== Protein sip5 (sip5) in Schizosaccharomyces pombe ==

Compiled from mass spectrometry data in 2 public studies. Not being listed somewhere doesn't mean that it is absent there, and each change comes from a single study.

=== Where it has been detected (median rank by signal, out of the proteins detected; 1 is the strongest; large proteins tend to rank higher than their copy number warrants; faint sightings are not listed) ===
- cultured cells — rank 1800 of 3600 (1 study)

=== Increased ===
- Schizosaccharomyces pombe whole-cell lysates | phosphate-free medium for 8 h vs before starvation | 1.7x
- Schizosaccharomyces pombe whole-cell lysates | phosphate-free medium for 12 h vs before starvation | 1.5x